Chlorocebus sabaeus Ribosomal protein S13 (RPS13)

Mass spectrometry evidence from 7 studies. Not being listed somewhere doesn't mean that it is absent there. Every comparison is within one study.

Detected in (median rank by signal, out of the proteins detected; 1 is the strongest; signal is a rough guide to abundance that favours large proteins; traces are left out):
• COS-7 cells | no. 130 of 7900 (1 study)
• Vero E6 cells (Chlorocebus sabaeus with Severe acute respiratory syndrome coronavirus 2) | no. 190 of 2900 (6 studies, 140 to 940)
• Vero E6 cells | no. 810 of 5100 (2 studies, 640 to 980)